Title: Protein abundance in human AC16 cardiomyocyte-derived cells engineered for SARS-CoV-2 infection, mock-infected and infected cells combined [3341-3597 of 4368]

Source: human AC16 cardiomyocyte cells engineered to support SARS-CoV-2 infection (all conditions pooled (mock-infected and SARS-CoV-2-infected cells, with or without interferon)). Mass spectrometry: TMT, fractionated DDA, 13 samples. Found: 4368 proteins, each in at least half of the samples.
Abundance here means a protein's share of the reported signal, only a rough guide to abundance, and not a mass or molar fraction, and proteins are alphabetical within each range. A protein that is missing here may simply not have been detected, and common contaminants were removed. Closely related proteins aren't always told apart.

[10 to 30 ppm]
Gene,Protein id
ABI2,Q9NYB9
ADO,Q96SZ5
AFG2B,Q9BVQ7
AGPAT1,Q99943
AGRN,O00468
AHNAK2,Q8IVF2
AKAP13,Q12802
ARF6,P62330
ARFGEF1,Q9Y6D6
ARID4B,Q4LE39
ARIH2,O95376
ARMCX1,Q9P291
ASS1,P00966
ATRN,O75882
BCL2L13,Q9BXK5
BCL7B,Q9BQE9
BRAP,Q7Z569
BSDC1,Q9NW68
CARS,E9PLP0
CASP8,Q14790
CCDC134,Q9H6E4
CCDC43,Q96MW1
CCDC80,Q76M96
CCNA2,P20248
CDCA2,Q69YH5
CDH13,P55290
CDK5,Q00535
CEP97,Q8IW35
CHD2,O14647
CLCN7,P51798
CLPTM1,O96005
CLPTM1L,Q96KA5
COX7B,P24311
CPPED1,Q9BRF8
CPSF1,Q10570
CRYAB,P02511
CSNK1G2/CSNK1G3/CSNK1G1,P78368
CUX2,O14529
CWC27,Q6UX04
DBR1,Q9UK59
DCBLD2,Q96PD2
DCTN6,O00399
DDX19B,Q9UMR2
DDX55,Q8NHQ9
DHTKD1,Q96HY7
DHX57,Q6P158
DNAJB2,P25686
DNASE2,O00115
DPCD,Q9BVM2
ECM1,Q16610
ECT2,Q9H8V3
EHBP1L1,Q8N3D4
EHHADH,Q08426
EIF4E2,O60573
EIPR1,Q53HC9
ELMO2,Q96JJ3
ERF,P50548
ETS1,P14921
EXOC6B,Q9Y2D4
EXOSC4,Q9NPD3
EZH2,Q15910
FAM184B,Q9ULE4
FAM32A,Q9Y421
FKBP14,Q9NWM8
FN3KRP,Q9HA64
FOXP1,H0Y882
GABARAP,O95166
GCC1,Q96CN9
GFUS,Q13630
GINS1,Q14691
GLA,P06280
GLE1,Q53GS7
GMPPA,Q96IJ6
GOLGA1,Q92805
GOLM2,Q6P4E1
GPN1,Q9HCN4
GPT2,Q8TD30
GPX8,Q8TED1
GSDMD,P57764
GUK1,Q16774
HAUS1,Q96CS2
HAUS5,O94927
HDHD5,Q9BXW7
HEATR1,Q9H583
HMCES,Q96FZ2
IBA57,Q5T440
IFIT5,Q13325
IFT74,Q96LB3
INTS12,Q96CB8
ITGA11,Q9UKX5
ITPR3,Q14573
JAK1,P23458
JCAD,Q9P266
KAT8,Q9H7Z6
KCMF1,Q9P0J7
KCTD5,Q9NXV2
KHDC4,Q7Z7F0
KIF14,Q15058
KIF1B,O60333
KIN,O60870
LENG8,Q96PV6
LGALS8,O00214
LIG3,P49916
LRCH4,O75427
LRWD1,Q9UFC0
MAN2B1,O00754
MAPK8,P45983
MCAT,Q8IVS2
MED16,Q9Y2X0
MED27,Q6P2C8
MED28,Q9H204
MED29,Q9NX70
MID1,O15344
MINPP1,Q9UNW1
MIS12,Q9H081
MLLT1,Q03111
MME,P08473
MOXD1,Q6UVY6
MPDZ,O75970
MRPL39,Q9NYK5
MRPL51,Q4U2R6
MRPS12,O15235
MRPS16,Q9Y3D3
MRPS17,Q9Y2R5
MSTO1,Q9BUK6
MTA3,Q9BTC8
MTIF2,P46199
MXRA7,P84157
NAA40,Q86UY6
NAGPA,Q9UK23
NDUFAF7,Q7L592
NDUFB4,O95168
NEDD1,Q8NHV4
NFATC4,Q14934
NFKB1,P19838
NOP10,Q9NPE3
NPM3,O75607
NSL1,Q96IY1
NUDT19,A8MXV4
NUP43,Q8NFH3
NUP85,Q9BW27
OBI1,Q5W0B1
OTUD6B,Q8N6M0
OTULIN,Q96BN8
PALM,O75781
PCBD1/PCBD2,P61457
PCYOX1,Q9UHG3
PDCD6,O75340
PDE12,Q6L8Q7
PDE4DIP,Q5VU43
PDGFRB,P09619
PEAK1,Q9H792
PEG10,Q86TG7
PHF2,O75151
PHIP,Q8WWQ0
PHLDB2,Q86SQ0
PLEKHF2,Q9H8W4
PPFIA1/PPFIA2/PPFIA3,Q13136
PPP1R11,O60927
PRCP,P42785
PRRX1/PRRX2/ALX3/…,P54821
PSMB10,P40306
PTGFRN,Q9P2B2
PUM2,Q8TB72
PYM1,Q9BRP8
RB1CC1,Q8TDY2
RBM19,Q9Y4C8
RBM6,P78332
RCC1L,Q96I51
RCOR3,Q9P2K3
RELL1,Q8IUW5
RPP25,Q9BUL9
RPS19BP1,Q86WX3
RPS29,P62273
RRAD,P55042
RSBN1,Q5VWQ0
RSL24D1,Q9UHA3
RUFY2,Q8WXA3
RXRB/RXRA/RXRG,P28702
SARS2,Q9NP81
SDAD1,Q9NVU7
SEC24B,O95487
SH3RF1,Q7Z6J0
SIN3B,O75182
SIRT1,Q96EB6
SLBP,Q14493
SLC12A2,P55011
SLC39A14,Q15043
SLC7A6OS,Q96CW6
SLX4,Q8IY92
SLX9,Q9NSI2
SMAP1,Q8IYB5
SMC5,Q8IY18
SMC6,Q96SB8
SMG8,Q8ND04
SMIM20,Q8N5G0
SMYD5,Q6GMV2
SNIP1,Q8TAD8
SPATA33,Q96N06
SPEN,Q96T58
SPPL2A,Q8TCT8
SRGAP1,Q7Z6B7
STAT5B,P51692
SUPT4H1,P63272
SUPV3L1,Q8IYB8
SYNJ2,O15056
SYNJ2BP,P57105
SYNRG,Q9UMZ2
TAB1,Q15750
TAOK2,Q9UL54
TAP2/ABCB8/ABCB10,Q03519
TBC1D9B,Q66K14
TBCC,Q15814
TCIRG1,Q13488
TENT4B,Q8NDF8
TEX10,Q9NXF1
TFIP11,Q9UBB9
THAP11,Q96EK4
TJAP1,Q5JTD0
TMEM33,P57088
TMEM43,Q9BTV4
TMTC3,Q6ZXV5
TNPO2,O14787
TOMM20,Q15388
TOPBP1,Q92547
TP53RK,Q96S44
TPBG,Q13641
TRIM26,Q12899
TRRAP,Q9Y4A5
TSEN34,Q9BSV6
TTC9,Q92623
TUBGCP2,Q9BSJ2
TWSG1,Q9GZX9
UBAP1,Q9NZ09
UBE2F,Q969M7
UBE2G2,P60604
UBE2V2,Q15819
UBR1,Q8IWV7
UBXN6,Q9BZV1
UHRF2,Q96PU4
USP4,Q13107
UTP23,Q9BRU9
UTP6,Q9NYH9
VPS37A,Q8NEZ2
WBP4,O75554
WDR62,O43379
WRAP53,Q9BUR4
WWTR1,Q9GZV5
ZCCHC7,Q8N3Z6
ZFHX4,Q86UP3
ZMYND11,Q15326
ZNF148,Q9UQR1
ZNF281,Q9Y2X9
ZNF574,Q6ZN55
ZNF579,Q8NAF0
ZNFX1,Q9P2E3
ZNHIT6,Q9NWK9